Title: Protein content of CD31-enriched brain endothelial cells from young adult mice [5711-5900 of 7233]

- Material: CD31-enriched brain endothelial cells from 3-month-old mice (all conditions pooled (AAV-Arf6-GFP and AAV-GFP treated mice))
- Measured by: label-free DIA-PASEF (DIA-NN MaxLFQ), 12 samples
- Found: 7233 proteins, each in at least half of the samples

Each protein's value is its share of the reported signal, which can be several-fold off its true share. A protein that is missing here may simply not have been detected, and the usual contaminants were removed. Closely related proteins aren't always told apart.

{"rank": 5711, "symbol": "Slc25a45", "protein_name": "Solute carrier family 25 member 45", "share (ppm)": 11, "seen_in": "12/12"}
{"rank": 5712, "symbol": "Wwox", "protein_name": "WW domain-containing oxidoreductase", "share (ppm)": 11, "seen_in": "12/12"}
{"rank": 5713, "symbol": "Irag1", "protein_name": "Inositol 1,4,5-triphosphate receptor associated 1", "share (ppm)": 11, "seen_in": "11/12"}
{"rank": 5714, "symbol": "Acy3", "protein_name": "N-acyl-aromatic-L-amino acid amidohydrolase (carboxylate-forming)", "share (ppm)": 11, "seen_in": "11/12"}
{"rank": 5715, "symbol": "Robo4", "protein_name": "Roundabout homolog 4", "share (ppm)": 11, "seen_in": "11/12"}
{"rank": 5716, "symbol": "Etnk1", "protein_name": "Ethanolamine kinase 1", "share (ppm)": 11, "seen_in": "12/12"}
{"rank": 5717, "symbol": "Efcab14", "protein_name": "EF-hand calcium-binding domain-containing protein 14", "share (ppm)": 11, "seen_in": "12/12"}
{"rank": 5718, "symbol": "Tsc1", "protein_name": "Hamartin", "share (ppm)": 11, "seen_in": "12/12"}
{"rank": 5719, "symbol": "Bcar3", "protein_name": "Breast cancer anti-estrogen resistance protein 3 homolog", "share (ppm)": 11, "seen_in": "12/12"}
{"rank": 5720, "symbol": "Ddhd2", "protein_name": "Triacylglycerol hydrolase DDHD2", "share (ppm)": 11, "seen_in": "12/12"}
{"rank": 5721, "symbol": "Hikeshi", "protein_name": "Protein Hikeshi", "share (ppm)": 11, "seen_in": "10/12"}
{"rank": 5722, "symbol": "Npr2", "protein_name": "Atrial natriuretic peptide receptor 2", "share (ppm)": 11, "seen_in": "12/12"}
{"rank": 5723, "symbol": "Apbb2", "protein_name": "Amyloid beta precursor protein binding family B member 2", "share (ppm)": 10, "seen_in": "12/12"}
{"rank": 5724, "symbol": "Nosip", "protein_name": "Nitric oxide synthase-interacting protein", "share (ppm)": 10, "seen_in": "12/12"}
{"rank": 5725, "symbol": "Mdh1b", "protein_name": "Putative malate dehydrogenase 1B", "share (ppm)": 10, "seen_in": "10/12"}
{"rank": 5726, "symbol": "Ubr5", "protein_name": "E3 ubiquitin-protein ligase UBR5", "share (ppm)": 10, "seen_in": "12/12"}
{"rank": 5727, "symbol": "Plxna1", "protein_name": "Plexin-A1", "share (ppm)": 10, "seen_in": "12/12"}
{"rank": 5728, "symbol": "Micu1", "protein_name": "Calcium uptake protein 1, mitochondrial", "share (ppm)": 10, "seen_in": "12/12"}
{"rank": 5729, "symbol": "Virma", "protein_name": "Protein virilizer homolog", "share (ppm)": 10, "seen_in": "12/12"}
{"rank": 5730, "symbol": "B4galnt1", "protein_name": "Beta-1,4 N-acetylgalactosaminyltransferase 1", "share (ppm)": 10, "seen_in": "11/12"}
{"rank": 5731, "symbol": "Kif27", "protein_name": "Kinesin-like protein KIF27", "share (ppm)": 10, "seen_in": "12/12"}
{"rank": 5732, "symbol": "Ptprs/Ptprd", "protein_name": "Receptor-type tyrosine-protein phosphatase S", "share (ppm)": 10, "seen_in": "12/12"}
{"rank": 5733, "symbol": "Phrf1", "protein_name": "PHD and RING finger domain-containing protein 1", "share (ppm)": 10, "seen_in": "10/12"}
{"rank": 5734, "symbol": "Dtnb", "protein_name": "Dystrobrevin beta", "share (ppm)": 10, "seen_in": "12/12"}
{"rank": 5735, "symbol": "Slc4a1ap", "protein_name": "Solute carrier family 4 (anion exchanger), member 1, adaptor protein", "share (ppm)": 10, "seen_in": "12/12"}
{"rank": 5736, "symbol": "Dcaf1", "protein_name": "DDB1- and CUL4-associated factor 1", "share (ppm)": 10, "seen_in": "12/12"}
{"rank": 5737, "symbol": "Serac1", "protein_name": "Protein SERAC1", "share (ppm)": 10, "seen_in": "12/12"}
{"rank": 5738, "symbol": "Mcm3", "protein_name": "DNA replication licensing factor MCM3", "share (ppm)": 10, "seen_in": "9/12"}
{"rank": 5739, "symbol": "Pank1", "protein_name": "Pantothenate kinase 1", "share (ppm)": 10, "seen_in": "9/12"}
{"rank": 5740, "symbol": "Polr2e", "protein_name": "DNA-directed RNA polymerases I, II, and III subunit RPABC1", "share (ppm)": 10, "seen_in": "12/12"}
{"rank": 5741, "symbol": "Far1", "protein_name": "Fatty acyl-CoA reductase 1", "share (ppm)": 10, "seen_in": "12/12"}
{"rank": 5742, "symbol": "Tctn3", "protein_name": "Tectonic-3", "share (ppm)": 10, "seen_in": "12/12"}
{"rank": 5743, "symbol": "Tmem222", "protein_name": "Transmembrane protein 222", "share (ppm)": 10, "seen_in": "12/12"}
{"rank": 5744, "symbol": "Mtcl3", "protein_name": "Microtubule cross-linking factor 3", "share (ppm)": 10, "seen_in": "11/12"}
{"rank": 5745, "symbol": "Nanp", "protein_name": "N-acylneuraminate-9-phosphatase", "share (ppm)": 10, "seen_in": "12/12"}
{"rank": 5746, "symbol": "Atp13a3", "protein_name": "Polyamine-transporting ATPase 13A3", "share (ppm)": 10, "seen_in": "12/12"}
{"rank": 5747, "symbol": "Fastkd2", "protein_name": "FAST kinase domain-containing protein 2, mitochondrial", "share (ppm)": 10, "seen_in": "12/12"}
{"rank": 5748, "symbol": "Nxt1", "protein_name": "NTF2-related export protein 1", "share (ppm)": 10, "seen_in": "10/12"}
{"rank": 5749, "symbol": "Ptpre", "protein_name": "Receptor-type tyrosine-protein phosphatase epsilon", "share (ppm)": 10, "seen_in": "10/12"}
{"rank": 5750, "symbol": "Wdr43", "protein_name": "WD repeat-containing protein 43", "share (ppm)": 10, "seen_in": "12/12"}
{"rank": 5751, "symbol": "Gigyf2", "protein_name": "GRB10-interacting GYF protein 2", "share (ppm)": 10, "seen_in": "12/12"}
{"rank": 5752, "symbol": "Galnt7", "protein_name": "N-acetylgalactosaminyltransferase 7", "share (ppm)": 10, "seen_in": "11/12"}
{"rank": 5753, "symbol": "Senp3", "protein_name": "Sentrin-specific protease 3", "share (ppm)": 10, "seen_in": "12/12"}
{"rank": 5754, "symbol": "Parp12", "protein_name": "Protein mono-ADP-ribosyltransferase PARP12", "share (ppm)": 10, "seen_in": "12/12"}
{"rank": 5755, "symbol": "Shroom2", "protein_name": "Protein Shroom2", "share (ppm)": 10, "seen_in": "12/12"}
{"rank": 5756, "symbol": "Polr3f", "protein_name": "DNA-directed RNA polymerase III subunit RPC6", "share (ppm)": 10, "seen_in": "11/12"}
{"rank": 5757, "symbol": "Msto1", "protein_name": "Protein misato homolog 1", "share (ppm)": 10, "seen_in": "12/12"}
{"rank": 5758, "symbol": "Etnppl", "protein_name": "Ethanolamine-phosphate phospho-lyase", "share (ppm)": 10, "seen_in": "11/12"}
{"rank": 5759, "symbol": "Dop1a", "protein_name": "Protein DOP1A", "share (ppm)": 10, "seen_in": "12/12"}
{"rank": 5760, "symbol": "Tp53bp1", "protein_name": "TP53-binding protein 1", "share (ppm)": 10, "seen_in": "12/12"}
{"rank": 5761, "symbol": "Akap1", "protein_name": "A-kinase anchor protein 1, mitochondrial", "share (ppm)": 10, "seen_in": "12/12"}
{"rank": 5762, "symbol": "Gtpbp10", "protein_name": "GTP-binding protein 10", "share (ppm)": 10, "seen_in": "12/12"}
{"rank": 5763, "symbol": "Wdr90", "protein_name": "WD repeat-containing protein 90", "share (ppm)": 10, "seen_in": "12/12"}
{"rank": 5764, "symbol": "Orai1", "protein_name": "Calcium release-activated calcium channel protein 1", "share (ppm)": 10, "seen_in": "12/12"}
{"rank": 5765, "symbol": "Rilp", "protein_name": "Rab-interacting lysosomal protein", "share (ppm)": 10, "seen_in": "12/12"}
{"rank": 5766, "symbol": "Odad4", "protein_name": "Outer dynein arm-docking complex subunit 4", "share (ppm)": 10, "seen_in": "12/12"}
{"rank": 5767, "symbol": "Jpt2", "protein_name": "Jupiter microtubule associated homolog 2", "share (ppm)": 10, "seen_in": "10/12"}
{"rank": 5768, "symbol": "Cpeb4/Cpeb3/Cpeb2", "protein_name": "Cytoplasmic polyadenylation element-binding protein 4", "share (ppm)": 10, "seen_in": "12/12"}
{"rank": 5769, "symbol": "Alox15", "protein_name": "Polyunsaturated fatty acid lipoxygenase ALOX15", "share (ppm)": 10, "seen_in": "12/12"}
{"rank": 5770, "symbol": "Dync1i1", "protein_name": "Cytoplasmic dynein 1 intermediate chain 1", "share (ppm)": 10, "seen_in": "11/12"}
{"rank": 5771, "symbol": "Dhx40", "protein_name": "Probable ATP-dependent RNA helicase DHX40", "share (ppm)": 10, "seen_in": "12/12"}
{"rank": 5772, "symbol": "Yod1", "protein_name": "Ubiquitin thioesterase OTU1", "share (ppm)": 10, "seen_in": "12/12"}
{"rank": 5773, "symbol": "Kifc3", "protein_name": "Kinesin-like protein KIFC3", "share (ppm)": 10, "seen_in": "12/12"}
{"rank": 5774, "symbol": "Rfc2", "protein_name": "Replication factor C subunit 2", "share (ppm)": 10, "seen_in": "12/12"}
{"rank": 5775, "symbol": "Gpr155", "protein_name": "Lysosomal cholesterol signaling protein", "share (ppm)": 10, "seen_in": "12/12"}
{"rank": 5776, "symbol": "Dpf3", "protein_name": "Zinc finger protein DPF3", "share (ppm)": 10, "seen_in": "8/12"}
{"rank": 5777, "symbol": "Rrm1", "protein_name": "Ribonucleoside-diphosphate reductase large subunit", "share (ppm)": 10, "seen_in": "12/12"}
{"rank": 5778, "symbol": "B4gat1", "protein_name": "Beta-1,4-glucuronyltransferase 1", "share (ppm)": 10, "seen_in": "12/12"}
{"rank": 5779, "symbol": "Tab1", "protein_name": "TGF-beta-activated kinase 1 and MAP3K7-binding protein 1", "share (ppm)": 10, "seen_in": "10/12"}
{"rank": 5780, "symbol": "Yrdc", "protein_name": "Threonylcarbamoyl-AMP synthase", "share (ppm)": 10, "seen_in": "12/12"}
{"rank": 5781, "symbol": "Ulk4", "protein_name": "Serine/threonine-protein kinase ULK4", "share (ppm)": 10, "seen_in": "12/12"}
{"rank": 5782, "symbol": "Fblim1", "protein_name": "Filamin-binding LIM protein 1", "share (ppm)": 10, "seen_in": "11/12"}
{"rank": 5783, "symbol": "Dennd1a", "protein_name": "DENN domain-containing protein 1A", "share (ppm)": 10, "seen_in": "12/12"}
{"rank": 5784, "symbol": "Shroom1", "protein_name": "Protein Shroom1", "share (ppm)": 10, "seen_in": "12/12"}
{"rank": 5785, "symbol": "Mrpl53", "protein_name": "Large ribosomal subunit protein mL53", "share (ppm)": 10, "seen_in": "12/12"}
{"rank": 5786, "symbol": "Arhgap6", "protein_name": "Rho GTPase-activating protein 6", "share (ppm)": 10, "seen_in": "11/12"}
{"rank": 5787, "symbol": "Kctd5", "protein_name": "BTB/POZ domain-containing protein KCTD5", "share (ppm)": 10, "seen_in": "10/12"}
{"rank": 5788, "symbol": "Mrps18b", "protein_name": "Small ribosomal subunit protein mS40", "share (ppm)": 10, "seen_in": "12/12"}
{"rank": 5789, "symbol": "Mrpl24", "protein_name": "Large ribosomal subunit protein uL24m", "share (ppm)": 10, "seen_in": "12/12"}
{"rank": 5790, "symbol": "Ptpn2", "protein_name": "Tyrosine-protein phosphatase non-receptor type 2", "share (ppm)": 10, "seen_in": "10/12"}
{"rank": 5791, "symbol": "Adar", "protein_name": "Double-stranded RNA-specific adenosine deaminase", "share (ppm)": 10, "seen_in": "12/12"}
{"rank": 5792, "symbol": "Usp3", "protein_name": "Ubiquitin carboxyl-terminal hydrolase 3", "share (ppm)": 10, "seen_in": "12/12"}
{"rank": 5793, "symbol": "Fam241b", "protein_name": "Protein FAM241B", "share (ppm)": 10, "seen_in": "6/12"}
{"rank": 5794, "symbol": "Sh3pxd2b", "protein_name": "SH3 and PX domain-containing protein 2B", "share (ppm)": 10, "seen_in": "10/12"}
{"rank": 5795, "symbol": "Hspa14", "protein_name": "Heat shock 70 kDa protein 14", "share (ppm)": 10, "seen_in": "12/12"}
{"rank": 5796, "symbol": "Slc25a27", "protein_name": "Mitochondrial uncoupling protein 4", "share (ppm)": 10, "seen_in": "11/12"}
{"rank": 5797, "symbol": "Cebpz", "protein_name": "CCAAT/enhancer-binding protein zeta", "share (ppm)": 10, "seen_in": "12/12"}
{"rank": 5798, "symbol": "Ptk7", "protein_name": "Inactive tyrosine-protein kinase 7", "share (ppm)": 10, "seen_in": "9/12"}
{"rank": 5799, "symbol": "Ophn1", "protein_name": "Oligophrenin-1", "share (ppm)": 10, "seen_in": "12/12"}
{"rank": 5800, "symbol": "Morc2a", "protein_name": "ATPase MORC2A", "share (ppm)": 10, "seen_in": "12/12"}
{"rank": 5801, "symbol": "Pex5l", "protein_name": "PEX5-related protein", "share (ppm)": 10, "seen_in": "11/12"}
{"rank": 5802, "symbol": "Tm6sf1", "protein_name": "Transmembrane 6 superfamily member 1", "share (ppm)": 10, "seen_in": "11/12"}
{"rank": 5803, "symbol": "Fgfr1", "protein_name": "Fibroblast growth factor receptor 1", "share (ppm)": 10, "seen_in": "10/12"}
{"rank": 5804, "symbol": "Mtmr7", "protein_name": "Phosphatidylinositol-3-phosphate phosphatase MTMR7", "share (ppm)": 10, "seen_in": "9/12"}
{"rank": 5805, "symbol": "Arhgap39", "protein_name": "Rho GTPase-activating protein 39", "share (ppm)": 10, "seen_in": "12/12"}
{"rank": 5806, "symbol": "Nos1", "protein_name": "Nitric oxide synthase 1", "share (ppm)": 10, "seen_in": "12/12"}
{"rank": 5807, "symbol": "Pym1", "protein_name": "Partner of Y14 and mago", "share (ppm)": 10, "seen_in": "12/12"}
{"rank": 5808, "symbol": "Ngfr", "protein_name": "Tumor necrosis factor receptor superfamily member 16", "share (ppm)": 10, "seen_in": "12/12"}
{"rank": 5809, "symbol": "Taf1", "protein_name": "Transcription initiation factor TFIID subunit 1", "share (ppm)": 10, "seen_in": "12/12"}
{"rank": 5810, "symbol": "Arid1b", "protein_name": "AT-rich interactive domain-containing protein 1B", "share (ppm)": 10, "seen_in": "11/12"}
{"rank": 5811, "symbol": "Zfyve9", "protein_name": "Zinc finger FYVE domain-containing protein", "share (ppm)": 10, "seen_in": "12/12"}
{"rank": 5812, "symbol": "Dnai4", "protein_name": "Dynein axonemal intermediate chain 4", "share (ppm)": 10, "seen_in": "12/12"}
{"rank": 5813, "symbol": "Prpf18", "protein_name": "Pre-mRNA-splicing factor 18", "share (ppm)": 10, "seen_in": "10/12"}
{"rank": 5814, "symbol": "Arb2a", "protein_name": "Cotranscriptional regulator ARB2A", "share (ppm)": 10, "seen_in": "12/12"}
{"rank": 5815, "symbol": "Ptprk", "protein_name": "Receptor-type tyrosine-protein phosphatase kappa", "share (ppm)": 10, "seen_in": "12/12"}
{"rank": 5816, "symbol": "SWISS-PROT:Q29RQ1", "protein_name": "", "share (ppm)": 10, "seen_in": "12/12"}
{"rank": 5817, "symbol": "Abhd2", "protein_name": "Monoacylglycerol lipase ABHD2", "share (ppm)": 10, "seen_in": "12/12"}
{"rank": 5818, "symbol": "Glrx2", "protein_name": "Glutaredoxin-2, mitochondrial", "share (ppm)": 10, "seen_in": "12/12"}
{"rank": 5819, "symbol": "Fcgr2", "protein_name": "Low affinity immunoglobulin gamma Fc region receptor II", "share (ppm)": 10, "seen_in": "7/12"}
{"rank": 5820, "symbol": "Mrpl27", "protein_name": "Large ribosomal subunit protein bL27m", "share (ppm)": 10, "seen_in": "12/12"}
{"rank": 5821, "symbol": "Afg2a", "protein_name": "ATPase family gene 2 protein homolog A", "share (ppm)": 9.9, "seen_in": "12/12"}
{"rank": 5822, "symbol": "Mta3", "protein_name": "Metastasis-associated protein MTA3", "share (ppm)": 9.9, "seen_in": "11/12"}
{"rank": 5823, "symbol": "Scaf4", "protein_name": "SR-related and CTD-associated factor 4", "share (ppm)": 9.9, "seen_in": "11/12"}
{"rank": 5824, "symbol": "Ddx55", "protein_name": "ATP-dependent RNA helicase DDX55", "share (ppm)": 9.9, "seen_in": "11/12"}
{"rank": 5825, "symbol": "Hcn2", "protein_name": "Potassium/sodium hyperpolarization-activated cyclic nucleotide-gated channel 2", "share (ppm)": 9.9, "seen_in": "12/12"}
{"rank": 5826, "symbol": "Hpcal4", "protein_name": "Hippocalcin-like protein 4", "share (ppm)": 9.9, "seen_in": "11/12"}
{"rank": 5827, "symbol": "Foxred1", "protein_name": "FAD-dependent oxidoreductase domain-containing protein 1", "share (ppm)": 9.9, "seen_in": "8/12"}
{"rank": 5828, "symbol": "Ndufa3", "protein_name": "NADH dehydrogenase [ubiquinone] 1 alpha subcomplex subunit 3", "share (ppm)": 9.9, "seen_in": "7/12"}
{"rank": 5829, "symbol": "Abcb9", "protein_name": "ABC-type oligopeptide transporter ABCB9", "share (ppm)": 9.9, "seen_in": "11/12"}
{"rank": 5830, "symbol": "Arid2", "protein_name": "AT-rich interactive domain-containing protein 2", "share (ppm)": 9.9, "seen_in": "11/12"}
{"rank": 5831, "symbol": "Plat", "protein_name": "Tissue-type plasminogen activator", "share (ppm)": 9.9, "seen_in": "12/12"}
{"rank": 5832, "symbol": "Tmf1", "protein_name": "TATA element modulatory factor", "share (ppm)": 9.9, "seen_in": "12/12"}
{"rank": 5833, "symbol": "Selenon", "protein_name": "Selenoprotein N", "share (ppm)": 9.9, "seen_in": "10/12"}
{"rank": 5834, "symbol": "Lyst", "protein_name": "Lysosomal-trafficking regulator", "share (ppm)": 9.9, "seen_in": "12/12"}
{"rank": 5835, "symbol": "Tmem63a", "protein_name": "Mechanosensitive cation channel TMEM63A", "share (ppm)": 9.8, "seen_in": "12/12"}
{"rank": 5836, "symbol": "Pctp", "protein_name": "Phosphatidylcholine transfer protein", "share (ppm)": 9.8, "seen_in": "12/12"}
{"rank": 5837, "symbol": "Folh1", "protein_name": "Glutamate carboxypeptidase 2", "share (ppm)": 9.8, "seen_in": "10/12"}
{"rank": 5838, "symbol": "Vps37b", "protein_name": "Vacuolar protein sorting-associated protein 37B", "share (ppm)": 9.8, "seen_in": "12/12"}
{"rank": 5839, "symbol": "Tut1", "protein_name": "Speckle targeted PIP5K1A-regulated poly(A) polymerase", "share (ppm)": 9.8, "seen_in": "12/12"}
{"rank": 5840, "symbol": "Pcmtd2", "protein_name": "Protein-L-isoaspartate O-methyltransferase domain-containing protein 2", "share (ppm)": 9.8, "seen_in": "12/12"}
{"rank": 5841, "symbol": "Cyld", "protein_name": "Ubiquitin carboxyl-terminal hydrolase CYLD", "share (ppm)": 9.8, "seen_in": "12/12"}
{"rank": 5842, "symbol": "Armc3", "protein_name": "Armadillo repeat-containing protein 3", "share (ppm)": 9.8, "seen_in": "12/12"}
{"rank": 5843, "symbol": "Iqsec2", "protein_name": "IQ motif and SEC7 domain-containing protein 2", "share (ppm)": 9.8, "seen_in": "11/12"}
{"rank": 5844, "symbol": "Reck", "protein_name": "Reversion-inducing cysteine-rich protein with Kazal motifs", "share (ppm)": 9.8, "seen_in": "11/12"}
{"rank": 5845, "symbol": "Btaf1", "protein_name": "B-TFIID TATA-box-binding protein-associated factor 1", "share (ppm)": 9.8, "seen_in": "12/12"}
{"rank": 5846, "symbol": "Arhgap23", "protein_name": "Rho GTPase-activating protein 23", "share (ppm)": 9.8, "seen_in": "8/12"}
{"rank": 5847, "symbol": "Mrc2", "protein_name": "C-type mannose receptor 2", "share (ppm)": 9.8, "seen_in": "12/12"}
{"rank": 5848, "symbol": "Plekhm2", "protein_name": "Pleckstrin homology domain-containing family M member 2", "share (ppm)": 9.8, "seen_in": "12/12"}
{"rank": 5849, "symbol": "Cnot2", "protein_name": "CCR4-NOT transcription complex subunit 2", "share (ppm)": 9.8, "seen_in": "12/12"}
{"rank": 5850, "symbol": "Myl4", "protein_name": "Myosin light chain 4", "share (ppm)": 9.8, "seen_in": "11/12"}
{"rank": 5851, "symbol": "Cops7b", "protein_name": "COP9 signalosome complex subunit 7b", "share (ppm)": 9.8, "seen_in": "12/12"}
{"rank": 5852, "symbol": "Usp32", "protein_name": "Ubiquitin carboxyl-terminal hydrolase 32", "share (ppm)": 9.7, "seen_in": "12/12"}
{"rank": 5853, "symbol": "Wdr41", "protein_name": "WD repeat-containing protein 41", "share (ppm)": 9.7, "seen_in": "11/12"}
{"rank": 5854, "symbol": "Syne3", "protein_name": "Nesprin-3", "share (ppm)": 9.7, "seen_in": "12/12"}
{"rank": 5855, "symbol": "Ntrk2", "protein_name": "BDNF/NT-3 growth factors receptor", "share (ppm)": 9.7, "seen_in": "12/12"}
{"rank": 5856, "symbol": "Cybb", "protein_name": "NADPH oxidase 2", "share (ppm)": 9.7, "seen_in": "11/12"}
{"rank": 5857, "symbol": "Plcd3", "protein_name": "1-phosphatidylinositol 4,5-bisphosphate phosphodiesterase delta-3", "share (ppm)": 9.7, "seen_in": "11/12"}
{"rank": 5858, "symbol": "Adam22", "protein_name": "Disintegrin and metalloproteinase domain-containing protein 22", "share (ppm)": 9.7, "seen_in": "12/12"}
{"rank": 5859, "symbol": "Rdh12", "protein_name": "Retinol dehydrogenase 12", "share (ppm)": 9.7, "seen_in": "12/12"}
{"rank": 5860, "symbol": "Fig4", "protein_name": "Polyphosphoinositide phosphatase", "share (ppm)": 9.7, "seen_in": "12/12"}
{"rank": 5861, "symbol": "Phyhipl", "protein_name": "Phytanoyl-CoA hydroxylase-interacting protein-like", "share (ppm)": 9.7, "seen_in": "12/12"}
{"rank": 5862, "symbol": "Phospho1", "protein_name": "Phosphoethanolamine/phosphocholine phosphatase", "share (ppm)": 9.7, "seen_in": "9/12"}
{"rank": 5863, "symbol": "Cwc22", "protein_name": "Pre-mRNA-splicing factor CWC22 homolog", "share (ppm)": 9.7, "seen_in": "12/12"}
{"rank": 5864, "symbol": "Mkln1", "protein_name": "Muskelin", "share (ppm)": 9.7, "seen_in": "12/12"}
{"rank": 5865, "symbol": "Arhgap27", "protein_name": "Rho GTPase-activating protein 27", "share (ppm)": 9.7, "seen_in": "12/12"}
{"rank": 5866, "symbol": "Mindy3", "protein_name": "Ubiquitin carboxyl-terminal hydrolase MINDY-3", "share (ppm)": 9.7, "seen_in": "12/12"}
{"rank": 5867, "symbol": "Yipf3", "protein_name": "Protein YIPF3", "share (ppm)": 9.7, "seen_in": "9/12"}
{"rank": 5868, "symbol": "Crybb1", "protein_name": "Beta-crystallin B1", "share (ppm)": 9.7, "seen_in": "12/12"}
{"rank": 5869, "symbol": "Smarcal1", "protein_name": "SWI/SNF-related matrix-associated actin-dependent regulator of chromatin subfamily A-like protein 1", "share (ppm)": 9.7, "seen_in": "12/12"}
{"rank": 5870, "symbol": "Carm1", "protein_name": "Histone-arginine methyltransferase CARM1", "share (ppm)": 9.6, "seen_in": "12/12"}
{"rank": 5871, "symbol": "Cfap410", "protein_name": "Cilia- and flagella-associated protein 410", "share (ppm)": 9.6, "seen_in": "12/12"}
{"rank": 5872, "symbol": "Tprg1l", "protein_name": "Tumor protein p63-regulated gene 1-like protein", "share (ppm)": 9.6, "seen_in": "10/12"}
{"rank": 5873, "symbol": "Sra1", "protein_name": "Steroid receptor RNA activator 1", "share (ppm)": 9.6, "seen_in": "12/12"}
{"rank": 5874, "symbol": "Cnot11", "protein_name": "CCR4-NOT transcription complex subunit 11", "share (ppm)": 9.6, "seen_in": "12/12"}
{"rank": 5875, "symbol": "Prcc", "protein_name": "Papillary Renal Cell carcinoma (Translocation-associated)", "share (ppm)": 9.6, "seen_in": "12/12"}
{"rank": 5876, "symbol": "Lgals8", "protein_name": "Galectin-8", "share (ppm)": 9.6, "seen_in": "11/12"}
{"rank": 5877, "symbol": "Nsmce4a", "protein_name": "Non-structural maintenance of chromosomes element 4", "share (ppm)": 9.6, "seen_in": "8/12"}
{"rank": 5878, "symbol": "Slc19a1", "protein_name": "Reduced folate transporter", "share (ppm)": 9.6, "seen_in": "12/12"}
{"rank": 5879, "symbol": "Dlg2", "protein_name": "Disks large homolog 2", "share (ppm)": 9.6, "seen_in": "12/12"}
{"rank": 5880, "symbol": "Pak1", "protein_name": "Serine/threonine-protein kinase PAK 1", "share (ppm)": 9.6, "seen_in": "11/12"}
{"rank": 5881, "symbol": "Kif1b", "protein_name": "Kinesin-like protein KIF1B", "share (ppm)": 9.6, "seen_in": "12/12"}
{"rank": 5882, "symbol": "Rfx3", "protein_name": "Transcription factor RFX3", "share (ppm)": 9.6, "seen_in": "12/12"}
{"rank": 5883, "symbol": "Rfc3", "protein_name": "Replication factor C subunit 3", "share (ppm)": 9.6, "seen_in": "12/12"}
{"rank": 5884, "symbol": "Serinc3", "protein_name": "Serine incorporator 3", "share (ppm)": 9.6, "seen_in": "11/12"}
{"rank": 5885, "symbol": "Ppp1r16a", "protein_name": "Protein phosphatase 1 regulatory subunit 16A", "share (ppm)": 9.6, "seen_in": "12/12"}
{"rank": 5886, "symbol": "Chchd1", "protein_name": "Small ribosomal subunit protein mS37", "share (ppm)": 9.5, "seen_in": "10/12"}
{"rank": 5887, "symbol": "Mcm3ap", "protein_name": "Germinal-center associated nuclear protein", "share (ppm)": 9.5, "seen_in": "12/12"}
{"rank": 5888, "symbol": "Slc25a16", "protein_name": "Solute carrier family 25 member 16", "share (ppm)": 9.5, "seen_in": "11/12"}
{"rank": 5889, "symbol": "Dip2c", "protein_name": "Disco-interacting protein 2 homolog C", "share (ppm)": 9.5, "seen_in": "12/12"}
{"rank": 5890, "symbol": "Slc22a12", "protein_name": "Solute carrier family 22 member 12", "share (ppm)": 9.5, "seen_in": "10/12"}
{"rank": 5891, "symbol": "Rtp4", "protein_name": "Receptor-transporting protein 4", "share (ppm)": 9.5, "seen_in": "8/12"}
{"rank": 5892, "symbol": "Gpr89", "protein_name": "Golgi pH regulator", "share (ppm)": 9.5, "seen_in": "12/12"}
{"rank": 5893, "symbol": "Cmc4", "protein_name": "Cx9C motif-containing protein 4", "share (ppm)": 9.5, "seen_in": "12/12"}
{"rank": 5894, "symbol": "Casd1", "protein_name": "N-acetylneuraminate (7)9-O-acetyltransferase", "share (ppm)": 9.5, "seen_in": "12/12"}
{"rank": 5895, "symbol": "Cfap91", "protein_name": "Cilia- and flagella-associated protein 91", "share (ppm)": 9.5, "seen_in": "12/12"}
{"rank": 5896, "symbol": "Plin4", "protein_name": "Perilipin-4", "share (ppm)": 9.5, "seen_in": "12/12"}
{"rank": 5897, "symbol": "Med12", "protein_name": "Mediator of RNA polymerase II transcription subunit 12", "share (ppm)": 9.5, "seen_in": "12/12"}
{"rank": 5898, "symbol": "Ubl7", "protein_name": "Ubiquitin-like protein 7", "share (ppm)": 9.5, "seen_in": "12/12"}
{"rank": 5899, "symbol": "Arhgap42", "protein_name": "Rho GTPase-activating protein 42", "share (ppm)": 9.5, "seen_in": "10/12"}
{"rank": 5900, "symbol": "Prkce", "protein_name": "Protein kinase C epsilon type", "share (ppm)": 9.5, "seen_in": "11/12"}